Title: Hspb9 Heat shock protein family B (small) member 9, Rattus norvegicus

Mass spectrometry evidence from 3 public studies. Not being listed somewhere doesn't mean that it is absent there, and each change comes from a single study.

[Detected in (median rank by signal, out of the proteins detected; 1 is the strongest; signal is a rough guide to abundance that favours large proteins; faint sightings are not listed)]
  testis; rank 890 of 4400 (2 studies)
  spermatids; rank 2800 of 4200 (1 study)

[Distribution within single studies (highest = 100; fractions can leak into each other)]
  testis 100

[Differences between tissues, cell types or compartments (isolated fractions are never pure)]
  testis vs kidney [Rattus norvegicus]: quantified only in testis (n=4)